Caspase recruitment domain-containing protein 10 (Card10) in Mus musculus

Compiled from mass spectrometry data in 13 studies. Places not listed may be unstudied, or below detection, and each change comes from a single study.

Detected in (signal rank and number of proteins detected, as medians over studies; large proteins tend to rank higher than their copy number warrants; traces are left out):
  glomeruli  #2100 of 9700 (1 study)
  iKras PDAC cells  #2500 of 5100 (1 study)
  intestinal crypts  #2500 of 4100 (1 study)
  stomach  #3800 of 7700 (1 study)
  intestinal epithelial cells  #4000 of 7300 (1 study)
  glomerulus  #3700 of 6300 (3 studies, 3400 to 3700)
  subcutaneous adipose tissue  #5800 of 8700 (1 study)
  lung  #6400 of 9700 (1 study)
  visceral adipose tissue  #6100 of 8700 (1 study)

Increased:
  hepatocyte Tsc1 knockout vs wild type, in livers of adult female mice after 24 h fasting: 1.4-fold (n=4)
  hepatocyte Tsc1 knockout with RagA GTP vs wild type, in livers of adult female mice after 24 h fasting: 1.4-fold (n=4)

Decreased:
  C. rodentium-attached vs non-attached cells, wild-type infection at 6 dpi, in EpCAM+ colonic epithelial cells sorted from distal colon of C57BL/6 mice: 1.7-fold (n=3)
  C. rodentium-attached vs non-attached cells, CRM12 infection at 6 dpi, in EpCAM+ colonic epithelial cells sorted from distal colon of C57BL/6 mice: 1.4-fold (n=3)

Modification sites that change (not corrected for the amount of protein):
  S629 phosphorylation (P58660): HBSS starvation (1 h) vs fed DMEM, in ULK1-re-expressing cells, in ULK1/ULK2 double knockout mouse embryonic fibroblasts: 3-fold lower (n=5)